**PMP22 (Peroxisomal membrane protein PMP22), Arabidopsis thaliana**

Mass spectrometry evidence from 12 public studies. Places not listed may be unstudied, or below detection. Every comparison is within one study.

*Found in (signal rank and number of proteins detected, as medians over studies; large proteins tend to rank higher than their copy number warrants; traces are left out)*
root; no. 2300 of 6200 (4 studies, 1200 to 2600)
whole plant; no. 3500 of 10000 (1 study)
seed; no. 3400 of 7800 (1 study)

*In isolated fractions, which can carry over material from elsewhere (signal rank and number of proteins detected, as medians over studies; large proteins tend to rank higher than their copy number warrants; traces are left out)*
root, plasma membrane; no. 720 of 4800 (1 study)

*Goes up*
Cvi-0 vs Col-0, imbibed seeds, monosomal fraction — seeds of Arabidopsis thaliana accession Cvi-0 vs seeds of Arabidopsis thaliana accession Col-0 — 3.6x (n=3)
light-grown vs dark-grown — Arabidopsis thaliana cell suspension cultures — 1.9x (n=4)

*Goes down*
var1-1 mutant vs wild type, under cold stress at 12 °C — whole Arabidopsis thaliana plants — 2.2x (n=3)

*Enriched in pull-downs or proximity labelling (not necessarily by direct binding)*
mRACE pull-down of MTF-labelled mitochondria vs wild-type negative control, seedlings — mRACE affinity purifications from seedlings of Arabidopsis thaliana — 3.6x (n=4)
TurboID-ROP6 pull-down vs TurboID-YFP alone, both mock-treated — streptavidin pull-downs from 7-day-old Arabidopsis thaliana seedlings expressing TurboID-Venus-ROP6 vs streptavidin pull-downs from 7-day-old Arabidopsis thaliana seedlings expressing TurboID-YFP — 5.5x (n=3)